Title: Phosphopantothenoylcysteine decarboxylase (Ppcdc), Rattus norvegicus

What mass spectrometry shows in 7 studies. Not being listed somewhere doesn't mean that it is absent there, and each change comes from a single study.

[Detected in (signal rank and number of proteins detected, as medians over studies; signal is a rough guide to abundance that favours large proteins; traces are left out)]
- trigeminal ganglion	#2600 of 4800 (1 study)
- frontal cortex	#3100 of 5800 (2 studies, 2100 to 4100)
- hippocampus	#4600 of 8500 (2 studies, 4000 to 5200)
- neurointermediate lobe of pituitary	#4600 of 7400 (2 studies, 4200 to 5000)